Title: 60S ribosomal protein L4 (A0A0D9RL86), Chlorocebus sabaeus

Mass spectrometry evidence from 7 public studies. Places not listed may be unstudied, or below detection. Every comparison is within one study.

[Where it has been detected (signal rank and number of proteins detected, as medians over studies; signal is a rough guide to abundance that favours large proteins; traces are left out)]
* COS-7 cells; #41 of 7900 (1 study)
* Vero E6 cells; #380 of 5100 (2 studies, 260 to 510)
* Vero E6 cells (Chlorocebus sabaeus with Severe acute respiratory syndrome coronavirus 2); #430 of 2900 (6 studies, 150 to 500)